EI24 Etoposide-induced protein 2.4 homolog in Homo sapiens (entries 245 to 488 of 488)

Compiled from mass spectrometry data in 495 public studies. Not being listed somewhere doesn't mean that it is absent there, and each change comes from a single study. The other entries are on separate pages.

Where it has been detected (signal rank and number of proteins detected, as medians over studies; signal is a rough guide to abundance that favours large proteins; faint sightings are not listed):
Huh7 cells	#4000 of 7400 (9 studies, middle half 3000 to 4400)
SK-MEL-147 cells	#4200 of 8000 (1 study)
SEM cells	#4200 of 8100 (1 study)
OPM-2 cells	#4300 of 8100 (1 study)
TT cells	#4200 of 8100 (1 study)
urothelial cells	#4100 of 7500 (1 study)
BJ-5ta cells	#3800 of 6400 (1 study)
urothelial cells (Homo sapiens with BK polyomavirus)	#4200 of 7500 (1 study)
SNU-423 cells	#3900 of 6600 (1 study)
pancreas	#3800 of 6200 (1 study)
MDA-MB-231-LM2 cells	#3600 of 5600 (1 study)
myotubes	#3400 of 4800 (1 study)
AsPC-1 cells	#4000 of 6700 (1 study)
293T cells	#4300 of 7600 (1 study)
mobilized peripheral blood CD34+ cells	#4500 of 8300 (1 study)
midbrain organoids	#3900 of 6300 (1 study)
SNU-C5 cells	#4400 of 8000 (1 study)
DKFZ-BT66 cells	#3700 of 5700 (1 study)
iPSC-derived neural cells	#4500 of 8300 (1 study)
stem cell-derived cerebral organoids	#3700 of 5600 (1 study)
SNU-C5 cells (Homo sapiens with Escherichia coli)	#4700 of 9100 (1 study)
MAST109 cells	#4600 of 8700 (1 study)
MM6 cells	#3800 of 5900 (1 study)
jejunal enteroids	#4100 of 6700 (1 study)
Mono-Mac-6 cells	#3800 of 6000 (1 study)
colon goblet cells	#4100 of 6800 (1 study)
GP2d cells	#4100 of 6700 (1 study)
MRC-5 cells (Homo sapiens with Simian adenovirus Y25 with Severe acute respiratory syndrome coronavirus 2)	#3800 of 5900 (1 study)
Hep3B2.1-7 cells	#4000 of 6600 (1 study)
KG-1a cells	#3900 of 6000 (1 study)
293T cells (Homo sapiens with Severe acute respiratory syndrome coronavirus 2)	#4400 of 7600 (1 study)
jejunal enterocytes	#3900 of 6200 (1 study)
AML cells	#4100 of 6600 (1 study)
HFFF2 cells	#4100 of 6700 (1 study)
double-positive cells	#3800 of 5800 (1 study)
valve interstitial cells	#4400 of 7600 (1 study)
pericytes	#4100 of 6500 (1 study)
AC16 cells	#4100 of 6500 (2 studies, 4000 to 4200)
Flp-In T-REx 293 cells	#4600 of 8300 (1 study)
synovial fibroblasts	#3900 of 6000 (1 study)
A549 cells (Homo sapiens with Simian adenovirus Y25 with Severe acute respiratory syndrome coronavirus 2)	#4100 of 6400 (1 study)
liver metastasis	#4300 of 7000 (1 study)
EOL-1 cells	#3900 of 5900 (1 study)
MRC-5 cells	#3900 of 5900 (1 study)
enteroids	#4100 of 6300 (1 study)
lymphoma cell lines	#4900 of 9100 (1 study)
breast tumor	#4200 of 6700 (1 study)
SK-N-BE(2) cells (Homo sapiens with Human alphaherpesvirus 3)	#3800 of 5600 (1 study)
SW1463 cells	#4800 of 8600 (1 study)
KM12 cells	#4200 of 6700 (1 study)
BLM cells	#4500 of 7700 (1 study)
tumor pericytes	#3900 of 5600 (1 study)
Huh7 cells (Homo sapiens with Severe acute respiratory syndrome coronavirus 2)	#4500 of 7600 (1 study)
kidney tubular epithelial cells	#5000 of 9200 (1 study)
DKFZ-BT40 cells	#3900 of 5600 (1 study)
UT-7 cells	#4000 of 5900 (1 study)
MCF7 and T47D cells	#4500 of 7400 (1 study)
myocardium	#4100 of 6000 (1 study)
MDA-MB-468 cells	#4400 of 6700 (3 studies, 2200 to 5700)
jejunal mucosa	#4300 of 6400 (1 study)
pericytes (Homo sapiens with Human immunodeficiency virus 1 with Severe acute respiratory syndrome coronavirus 2)	#4300 of 6500 (1 study)
pericytes (Homo sapiens with Severe acute respiratory syndrome coronavirus 2)	#4300 of 6500 (1 study)
NCI-H1568 cells	#4600 of 7200 (1 study)
1321N1 cells	#5700 of 11000 (1 study)
COR-L24 cells	#5000 of 8500 (1 study)
foreskin fibroblasts	#4700 of 7200 (1 study)
MEL202 R625G-DEG cells	#4900 of 7900 (1 study)
U937 cells	#4600 of 6800 (2 studies, 4500 to 4700)
leukemic stem/progenitor cells	#4900 of 7800 (1 study)
cultured breast cell line	#4700 of 6900 (1 study)
RKO cells	#4800 of 7400 (1 study)
KBM-7 cells	#4900 of 7500 (1 study)
embryoid bodies	#4900 of 7200 (1 study)
mesangial cells	#4800 of 6800 (1 study)
fibroblasts (Homo sapiens with Human betaherpesvirus 5)	#4800 of 6900 (1 study)
melanoma	#4900 of 7300 (1 study)
T-ALL cells	#5000 of 7500 (1 study)
HFFF-TERT fibroblasts (Homo sapiens with Human betaherpesvirus 5)	#5400 of 7800 (1 study)
KYSE-270 cells	#5600 of 8300 (1 study)
LS180 cells	#6700 of 11000 (1 study)
SK-MEL-28 cells	#7100 of 11000 (1 study)

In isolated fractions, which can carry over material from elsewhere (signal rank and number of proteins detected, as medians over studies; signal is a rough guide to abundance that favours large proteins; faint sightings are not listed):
HEK293T cells, REEP5-positive ER membrane vesicles	#600 of 3700 (1 study)
HEK293 cells, polysome fractions 9-10	#600 of 2900 (1 study)
HEK293 cells, polysome fractions 11-20	#550 of 2300 (1 study)
glioblastoma cells, mitochondria-associated membranes	#1100 of 7500 (1 study)
lung adenocarcinoma cell lines, membranes	#580 of 2200 (1 study)
MDA-MB-231 cells, nucleus	#920 of 4600 (1 study)
IMR-90 cells, insoluble fraction	#1200 of 7300 (1 study)
liver, microsomes	#900 of 3800 (1 study)
K562 cells, mitochondria insoluble fraction	#780 of 2700 (1 study)
HEK293 cells, mitochondria	#1300 of 7000 (2 studies, 1000 to 1600)
HEK293T cells, mitochondria	#800 of 2700 (1 study)
HEK293F cells, cytoplasm	#1200 of 5700 (1 study)
A549 cells, early endosomes (Homo sapiens with Influenza A virus)	#1600 of 7400 (1 study)
rhabdomyosarcoma cells, membranes	#1300 of 4500 (1 study)
IMR-90 cells, soluble fraction	#1700 of 7100 (1 study)
A549 cells, late endosomes (Homo sapiens with Influenza A virus)	#2100 of 7200 (1 study)

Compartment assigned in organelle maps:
endoplasmic reticulum	MRC-5 cells, fibroblasts, liver, HEK293 cells, U2OS cells, THP-1 cells, iNeurons, CFBE41o- cells
endoplasmic reticulum, including peroxisome	HCC827 cells, NCI-H322 cells, U251 cells

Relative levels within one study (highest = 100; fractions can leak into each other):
pleura cancer cell lines 100, upper aerodigestive tract cancer cell lines 92, thyroid cancer cells 80, pancreas cancer cell lines 63, down to haematopoietic and lymphoid cancer cell lines 40
HCC1187 cells 100, SK-BR-3 cells 84, HCC1569 cells 78, HCC70 cells 70, down to MCF7 cells 49
T47D cells 100, BT-20 cells 51, SUM149PT cells 41, MDA-MB-157 cells 39, down to HCC38 cells 21
hepatocytes 100, hepatic stellate cells 22, liver sinusoidal endothelial cells 21, Kupffer cells 7
HEL92.1.7 cells 100, MM1 cells 54, MM6 cells 46, Mono-Mac-6 cells 44, down to RS4;11 cells 12
SK-MEL-3 cells 100, RPMI-7951 cells 39, SH-4 cells 32, SK-MEL-1 cells 31, down to A375 cells 22
SU.86.86 cells 100, TT cells 52, COR-L24 cells 39, KYSE-270 cells 17
HEK293T cells 100, CAL-33 cells 96, Jurkat cells 56, SK-N-AS cells 46
HLE cells 100, HLF cells 68, SNU-182 cells 52, HuH-1 cells 52, down to Huh7 cells 16
NCI-H1975 cells 100, K562 cells 74, LPS141 cells 47, SK-MEL-147 cells 46, down to MCF7 cells 35
HPAC cells 100, Panc 10.05 cells 93, AsPC-1 cells 70, PANC-1 cells 41, down to SW1990 cells 6
HLE cells 100, HLF cells 67, HuH-1 cells 52, SNU-182 cells 52, down to Huh7 cells 16
JHOC-5 cells 100, IGROV1 cells 94, SK-OV-3 cells 84, A2780 cells 83, down to NIH:OVCAR-3 cells 42
fractions of HEK293T cells: REEP5-positive ER membrane vesicles 100, microsomes 13, whole 7
fractions of HEK293T cells: SEC61b-positive ER membrane vesicles 100, microsomes 21, whole 15
fractions of MDA-MB-231 cells: large extracellular vesicles 100, motile vesicles 65, blebbisomes 56, small extracellular vesicles 8

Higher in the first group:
6 Gy irradiation (48 h) vs untreated, in PBRM1 knockout cells, in human 1BR3-hTERT immortalized fibroblasts: 1.8-fold (n=2)
bleomycin (60 ug/mL, 72 h) vs DMSO control, in human A549 lung adenocarcinoma cells: 1.5-fold (n=5)
osteogenic induction for 14 days vs growth medium (day 0), mock control cells, in human ASC/TERT1 adipose-derived mesenchymal stem cells carrying an empty vector: 2.7-fold (n=3)
EBV infection (4 days) vs uninfected, in primary B cells isolated from human peripheral blood and cultured: 2.1-fold (n=3)
EBV infection (7 days) vs uninfected, in primary B cells isolated from human peripheral blood and cultured: 2.9-fold (n=3)
EBV infection (14 days) vs uninfected, in primary B cells isolated from human peripheral blood and cultured: 2.9-fold (n=3)
EBV infection (28 days) vs uninfected, in primary B cells isolated from human peripheral blood and cultured: 3.2-fold (n=3)
p62 knockdown vs control shRNA, in cultured human cancer cells carrying mutant p53 R273H: 1.5-fold (n=2)
Torin plus ATR inhibitor vs Torin alone, in cultured human cells (FamC set): 1.5-fold (n=4)
rosiglitazone vs solvent control, in adipocytes differentiated in culture from stromal vascular fraction cells of human subcutaneous adipose tissue: 1.7-fold (n=7)
chronic heat stress 39 °C for 4 days vs 37 °C, wild type, in human HEK293T cells: 1.6-fold (n=3)
MLN4924 vs DMSO in complete medium, in human HEK293T cells: 2.2-fold (n=4)
MG132 vs DMSO in cysteine-free medium, in human HEK293T cells: 2.2-fold (n=4)
MLN4924 vs DMSO in cysteine-free medium, in human HEK293T cells: 2.6-fold (n=4)
Torin2 (24 h) vs DMSO, in human HMC3 microglial cells: 1.7-fold (n=3)
MERS-CoV infection (24 h) vs mock, in human Huh7 hepatoma cells: 1.4-fold (n=3)
Inflachromene (5 days) vs untreated, in proliferative early-passage human IMR90 lung fibroblasts: 2.2-fold (n=3)
DMAG-17 (3 days) vs untreated, in proliferative early-passage human IMR90 lung fibroblasts: 1.6-fold (n=3)
FAM134A/B/C triple knockout vs wild type, in day-12 induced neurons derived from human H9 embryonic stem cells: 1.3-fold (n=3)
ATG12 knockout vs wild type, in human H9 embryonic stem cell-derived induced neurons at day 20 of differentiation: 1.5-fold (n=4)
day 14 of neuronal induction vs undifferentiated iPSCs, in human iPSC-derived cells carrying doxycycline-inducible NGN2, cultured feeder-free: 1.6-fold (n=3)
day 5 vs day 0 of doxycycline-induced NGN3 differentiation, in human NGN3-inducible iPSC-derived neurons (NGN3m line) differentiated in culture: 1.6-fold (n=3)
day 4 of differentiation vs day 0 iPSCs, in human Ff-I01 iPSCs differentiated into hepatocyte-like cells in 2D culture: 2.6-fold (n=2)
day 7 of differentiation vs day 0 iPSCs, in human Ff-I01 iPSCs differentiated into hepatocyte-like cells in 2D culture: 4.3-fold (n=3)
day 9 of differentiation vs day 0 iPSCs, in human Ff-I01 iPSCs differentiated into hepatocyte-like cells in 2D culture: 4.4-fold (n=3)
day 11 of differentiation vs day 0 iPSCs, in human Ff-I01 iPSCs differentiated into hepatocyte-like cells in 2D culture: 4.2-fold (n=3); this study has 3 more such comparisons
basal-out suspension culture vs Matrigel culture, both in differentiation medium for 6 days, in human jejunal enteroids derived from adult stem cells: 4.5-fold (n=4)
chronic BRAF-inhibitor resistant vs parental, both DMSO-treated, in human K029A melanoma cells: 1.5-fold (n=3)
imatinib-resistant ImR vs parental K562, both drug-free, in human K562 chronic myeloid leukemia cells and their imatinib-resistant derivative ImR: 1.3-fold (n=4)
radioresistant OE33R vs parental radiosensitive OE33P, in human OE33 oesophageal adenocarcinoma cells: 1.6-fold (n=4)
500 nM brequinar (7 days) vs DMSO, in human PaTu-8902 pancreatic cancer cells: 1.5-fold (n=3)
5 uM brequinar (7 days) vs DMSO, in human PaTu-8902 pancreatic cancer cells: 1.4-fold (n=3)
5 uM brequinar (24 h) vs DMSO, in human PaTu-8988T pancreatic cancer cells: 1.7-fold (n=3)
rosiglitazone vs DMSO (8 days), in in vitro differentiated human SGBS adipocytes: 1.8-fold (n=3)
10 µM TBBPS vs DMSO (8 days), in in vitro differentiated human SGBS adipocytes: 1.7-fold (n=4)
10 µM TCBPS vs DMSO (8 days), in in vitro differentiated human SGBS adipocytes: 1.9-fold (n=4)
differentiated vs undifferentiated, wild type, in human SH-SY5Y neuroblastoma cells: 1.6-fold (n=3)
retinoic acid in 3% FBS for 6 days vs undifferentiated, in human SH-SY5Y neuroblastoma cells: 1.5-fold (n=3)

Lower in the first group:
triple-negative breast tumor vs matched adjacent non-tumor tissue, in surgically resected breast tissue from patients with triple-negative breast cancer: 1.8-fold (n=9)
Torin vs DMSO, in cultured human cells (FamC set): 1.4-fold (n=4)
gefitinib-resistant HCC827/GR vs parental HCC827, in human HCC827 lung adenocarcinoma cells: 2-fold (n=3)
simvastatin (25 µM, 48 h) vs vehicle control, in human HepG2 cells: quantified only in control (n=3, technical repeats)
miR-940 overexpression vs control pre-miR transfection, in human HT-1080 fibrosarcoma cells: 2.5-fold (n=4)
CDS2 knockout vs control sgRNA, in human K562 leukemia cells: 1.5-fold (n=4)
hepatocellular carcinoma tumor vs adjacent non-tumor tissue, in liver tissue from patients with hepatocellular carcinoma: 3.2-fold (n=124)
lymphocyte-rich hepatocellular carcinoma vs adjacent normal tissue, in formalin-fixed paraffin-embedded liver tissue from patients with hepatocellular carcinoma: 2-fold (n=13)
10 µM TBBPA vs DMSO (8 days), in in vitro differentiated human SGBS adipocytes: 3.3-fold (n=4)
10 µM TCBPA vs DMSO (8 days), in in vitro differentiated human SGBS adipocytes: 1.6-fold (n=4)

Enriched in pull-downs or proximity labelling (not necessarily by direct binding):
HA-SARS-CoV-2 NSP6 pull-down vs control pull-down, in anti-HA pull-downs from human A549 cells expressing HA-tagged viral proteins: quantified only in SARS2 NSP6 (n=4)
FLAG-PLIN5 pull-down vs FLAG-β-Gal pull-down, in anti-FLAG pull-downs from human AC16 cardiomyocytes: quantified only in PLIN5 wt IP (n=3)
FLAG-PLIN5(Δ461-463) pull-down vs FLAG-β-Gal pull-down, in anti-FLAG pull-downs from human AC16 cardiomyocytes: quantified only in PLIN5 Δ461-463 IP (n=3)
3xFLAG-AMBRA1 pull-down vs 3xFLAG alone, both with pevonedistat, in anti-FLAG pull-downs from human BT-12 atypical teratoid rhabdoid tumor cells: 2.4-fold (n=5)
3xFLAG-AMBRA1 pull-down vs 3xFLAG alone, in anti-FLAG pull-downs from human BT-16 atypical teratoid rhabdoid tumor cells: quantified only in BT16 AMBRA1 (n=5)
ATP5A pull-down vs mitochondrial-targeted control, empty vector, DMSO, in streptavidin pull-downs of mitochondrial fractions from human cultured cells expressing TurboID (BF) fusions: quantified only in ATP5A empty DMSO (n=3)
x-alk-IAA probe with UV vs DMSO vehicle, in neutravidin pull-downs of clicked probe-labeled proteins from human epithelial cancer cells: quantified only in x-alk-IAA UV (n=4)
x-alk-IAA probe with UV vs without UV, in neutravidin pull-downs of clicked probe-labeled proteins from human epithelial cancer cells: quantified only in x-alk-IAA UV (n=4)
SLC6A8 wild-type pull-down vs GFP alone, in Strep-Tactin pull-downs from human HEK293 Jump-In cells expressing Strep-HA tagged bait: 34-fold (n=2)
SLC4A2 pull-down vs GFP alone, in StrepTactin pull-downs from doxycycline-induced human HEK 293 cells overexpressing a Strep-HA-tagged bait: quantified only in SLC4A2 (n=2)
ZDHHC20(Y181G) vs wild-type ZDHHC20, both labelled with 18-Bz probe, in probe-labelled, click-enriched proteins from human HEK293T cells overexpressing ZDHHC20: 3.6-fold (n=4)
ZDHHC7(L57G) vs wild-type ZDHHC7, both labelled with 20-Bz probe, in probe-labelled, click-enriched proteins from human HEK293T cells overexpressing ZDHHC7: 2.1-fold (n=4)
FAM134C homodimer pull-down vs Venus fragments alone, in anti-GFP pull-downs from human HEK293T cells transiently expressing split-Venus fragments: quantified only in FAM134C homodimer (n=3)
FAM134B BiCAP pull-down vs control vector pull-down, in anti-GFP BiCAP pull-downs from human HEK293T cells co-expressing V1 and V2 constructs: 56-fold (n=3)
EMC1-myc (Bpa variants) pull-down vs empty vector control, in anti-myc pull-downs from human HEK293T cells: 4-fold (n=4)
PRICKLE2 miniTurboID vs miniTurboID alone, in streptavidin pull-downs of biotinylated proteins from human HEK293 T-REx cells expressing miniTurboID-V5: 4.8-fold (n=5)
PRICKLE3 miniTurboID vs miniTurboID alone, in streptavidin pull-downs of biotinylated proteins from human HEK293 T-REx cells expressing miniTurboID-V5: 4.6-fold (n=5)
mEGFP-SEC22B pull-down vs mEGFP alone pull-down, in GFP-Trap pull-downs from lentivirally transduced human HUVECs: quantified only in SEC22B-GFP (n=3)
APH1A-miniTurbo pull-down vs GFP-miniTurbo, both DMSO, in streptavidin pull-downs of miniTurbo proximity labelling in human KBM7 cells: 2.3-fold (n=3)
ZDHHC20(Y181G) vs wild-type ZDHHC20, both labelled with 18-Bz probe, in probe-labelled, click-enriched proteins from human PANC-1 cells overexpressing ZDHHC20: quantified only in Y181G mutant (n=4)
HILPDA-TurboID pull-down vs NES-TurboID pull-down, in streptavidin pull-downs from human RCC4 clear cell renal carcinoma cells expressing TurboID fusions: quantified only in HILPDA bait (n=2)
HA-tagged wild-type ClC-5 pull-down vs control pull-down, in anti-HA pull-downs from human renal proximal tubule epithelial cells with CLCN5 deleted: 2.1-fold (n=3)
StcE E447D pull-down vs unenriched lysate, in StcE E447D mucin pull-downs from human SK-BR-3 breast cancer cell lysate vs human SK-BR-3 breast cancer cell lysate: 25-fold (n=3)
NS2B BioID vs negative control, in BioID proximity-labelled proteins from human T-REx HEK293 cells: 6.4-fold (n=4)
NS4A BioID vs negative control, in BioID proximity-labelled proteins from human T-REx HEK293 cells: 15-fold (n=4)
GFP-FAM134B pull-down vs GFP alone, in anti-GFP pull-downs from human U2OS cells: 7.2-fold (n=3)
Cav-1 pull-down vs IgG isotype control pull-down, in anti-Cav-1 pull-downs from human XG-21 myeloma cells vs anti-IgG isotype control pull-downs from human XG-21 myeloma cells: quantified only in Cav-1 IP (n=5)

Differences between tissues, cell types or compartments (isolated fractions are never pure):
late vs early endosomes, infected without amphotericin B, in Homo sapiens A549 cells: 1.5-fold lower (n=3)
blood outgrowth endothelial cells vs umbilical vein endothelial cells, both untreated, in Homo sapiens: 1.5-fold higher (n=3)
immortalized HCMEC/D3 cells vs primary HBMVEC, in Homo sapiens: 2.1-fold lower (n=3)
nuclear fraction vs cytoplasmic fraction, in Homo sapiens HEK293F cells: 1.8-fold lower (n=4)
microsomes vs cell lysate, in human HEK293T cells expressing cleavable epitope-tagged REEP5: 1.9-fold higher (n=3)
hepatic stellate cells vs hepatocytes, in Homo sapiens: 4.5-fold lower (n=3)
HepG2 cells vs PH5CH hepatocytes, in Homo sapiens: 2-fold higher (n=3)
HLE cells vs PH5CH hepatocytes, in Homo sapiens: 3.4-fold higher (n=3)
liver sinusoidal endothelial cells vs hepatocytes, in Homo sapiens: 4.8-fold lower (n=3)
MoVes vs small EVs, in extracellular vesicles from human MDA-MB-231 breast cancer cells: 8-fold higher (n=3)
ductal organoids vs exocrine tissue, in Homo sapiens: 2.5-fold lower (n=2)

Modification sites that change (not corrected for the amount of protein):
S320 phosphorylation (O14681): 10% serum (10 min) vs untreated, in human HaCaT cells: 2.5-fold higher (n=4)
S320 phosphorylation (O14681): Salmonella infection (30 min) vs uninfected, in human HCT116 cells: 2.5-fold higher (n=3)
S320 phosphorylation (O14681): Salmonella infection (2 h) vs uninfected, in human HCT116 cells: 1.7-fold higher (n=3)
S320 phosphorylation (O14681): cisplatin for 24 h vs untreated, V5-CT45 cells, in human OVCAR5 ovarian cancer cells: 3.3-fold lower (n=4)
S326 phosphorylation (O14681): hypoxia and glucose deprivation vs normoxia and glucose-replete, in human 5637 bladder cancer cells: 2.2-fold lower (n=3)
S326 phosphorylation (O14681): CT45 siRNA vs control siRNA, untreated, in human 59M ovarian cancer cells: 1.7-fold lower (n=4)
S326 phosphorylation (O14681): 10% serum (10 min) vs untreated, in human cardiac myocytes (HCM) in culture: 3-fold higher (n=4)
S326 phosphorylation (O14681): orthochromatic stage vs polychromatophilic stage, in FACS-sorted erythroid cells from in vitro differentiation of human CD34+ hematopoietic stem and progenitor cells: 5-fold lower (n=4)
S326 phosphorylation (O14681): MRTX1257 (24 h) vs DMSO, in human NCI-H358 lung cancer cells: 1.9-fold lower (n=4)
S326 phosphorylation (O14681): Salmonella infection (30 min) vs uninfected, in human HCT116 cells: 2.3-fold lower (n=3)
S326 phosphorylation (O14681): cisplatin for 24 h vs untreated, V5 control cells, in human OVCAR5 ovarian cancer cells: 1.6-fold higher (n=4)
S326 phosphorylation (O14681): cisplatin for 24 h vs untreated, V5-CT45 cells, in human OVCAR5 ovarian cancer cells: 1.7-fold higher (n=4)
S326 phosphorylation (O14681): SCF (30 min) vs untreated, in human skin-derived mast cells cultured from skin: 3.4-fold higher (n=3)
S326 phosphorylation (O14681): SCF (30 min) vs untreated, in human skin-derived mast cells cultured from foreskin tissue: 3.4-fold higher (n=3)
S326 phosphorylation (O14681): MRTX1257 (24 h) vs DMSO, in human SW837 colorectal cancer cells: 1.3-fold lower (n=4)
S326 phosphorylation (O14681): 10 µM ALGERNON (72 h) vs untreated, in human U251 glioblastoma cells: 1.5-fold higher (n=4)
S326 and/or S330 phosphorylation (O14681): DYRK1A(WT)-SFB overexpression vs parental, in human RPE-1 retinal pigment epithelial cells: 1.8-fold lower (n=4)
S326 and/or S330 phosphorylation (O14681): kinase-dead DYRK1A(K188R)-SFB vs wild-type DYRK1A-SFB overexpression, in human RPE-1 retinal pigment epithelial cells: 2-fold higher (n=4)
S326 and/or S330 phosphorylation (O14681): ETC-159 (56 h) vs vehicle, in orthotopic xenograft tumours of human HPAF-II pancreatic cancer cells in NSG mice: 2.2-fold lower (n=5)
S330 phosphorylation (O14681): CT45 siRNA vs control siRNA, untreated, in human 59M ovarian cancer cells: 1.7-fold lower (n=4)
S330 phosphorylation (O14681): 10% serum (10 min) vs untreated, in human cardiac myocytes (HCM) in culture: 3-fold higher (n=4)
S330 phosphorylation (O14681): orthochromatic stage vs polychromatophilic stage, in FACS-sorted erythroid cells from in vitro differentiation of human CD34+ hematopoietic stem and progenitor cells: 5-fold lower (n=4)
S330 phosphorylation (O14681): MRTX1257 (24 h) vs DMSO, in human NCI-H358 lung cancer cells: 3-fold lower (n=4)
S330 phosphorylation (O14681): cisplatin for 24 h vs untreated, V5 control cells, in human OVCAR5 ovarian cancer cells: 1.6-fold higher (n=4)
S330 phosphorylation (O14681): cisplatin for 24 h vs untreated, V5-CT45 cells, in human OVCAR5 ovarian cancer cells: 1.6-fold higher (n=4)
S330 phosphorylation (O14681): okadaic acid vs untreated, in human retinal pigment epithelial cells: 1.5-fold higher (n=3)
S330 phosphorylation (O14681): SCF (8 min) vs untreated, in human skin-derived mast cells cultured from skin: 4.3-fold higher (n=3)
S330 phosphorylation (O14681): SCF (30 min) vs untreated, in human skin-derived mast cells cultured from skin: 11-fold higher (n=3)
S330 phosphorylation (O14681): SCF (8 min) vs untreated, in human skin-derived mast cells cultured from foreskin tissue: 4.3-fold higher (n=3)
S330 phosphorylation (O14681): SCF (30 min) vs untreated, in human skin-derived mast cells cultured from foreskin tissue: 11-fold higher (n=3)
S330 phosphorylation (O14681): 10 µM ALGERNON (72 h) vs untreated, in human U251 glioblastoma cells: 1.5-fold higher (n=4)
S46 phosphorylation (O14681): 10% serum (10 min) vs untreated, in human cardiac myocytes (HCM) in culture: 33-fold lower (n=4)
S46 phosphorylation (O14681): glucagon vs vehicle, in human hepatocellular carcinoma cells, phosphopeptide-enriched: 33-fold higher (n=4)
S46 phosphorylation (O14681): USP7 inhibitor (2 h) vs untreated, in human retinal pigment epithelial cells: 1.5-fold higher (n=3)
S46 phosphorylation (O14681): DYRK1B-SFB overexpression (doxycycline, 36 h) vs DYRK1B control line, in human RPE1 epithelial cells: 1.8-fold higher (n=2)
S47 phosphorylation (O14681): copanlisib (24 h) vs vehicle control (24 h), in human pancreatic ductal adenocarcinoma cells: 2.2-fold lower (n=3)
S47 phosphorylation (O14681): copanlisib plus subasumstat (24 h) vs vehicle control (24 h), in human pancreatic ductal adenocarcinoma cells: 1.6-fold lower (n=3)
S47 phosphorylation (O14681): DYRK1B-SFB overexpression (doxycycline, 36 h) vs DYRK1B control line, in human RPE1 epithelial cells: 7.1-fold higher (n=2)
S56 phosphorylation (O14681): DYRK1B-SFB overexpression (doxycycline, 36 h) vs DYRK1B control line, in human RPE1 epithelial cells: 1.5-fold higher (n=2)
S56 phosphorylation (O14681): DYRK1A(WT)-SFB overexpression vs parental, in human RPE-1 retinal pigment epithelial cells: 1.8-fold higher (n=4)
S56 phosphorylation (O14681): kinase-dead DYRK1A(K188R)-SFB vs wild-type DYRK1A-SFB overexpression, in human RPE-1 retinal pigment epithelial cells: 2.1-fold lower (n=4)
S56 phosphorylation (O14681): 8 days vs 0 min of differentiation, in human pluripotent stem cells differentiating into cerebral organoids: 1.6-fold higher (n=4)
S56 phosphorylation (O14681): lipid-tethered Siglec-9 glycopolypeptide vs vehicle, both with LPS for 5 min, in CMAS knockout THP-1 macrophages stimulated with LPS: 1.3-fold lower (n=3)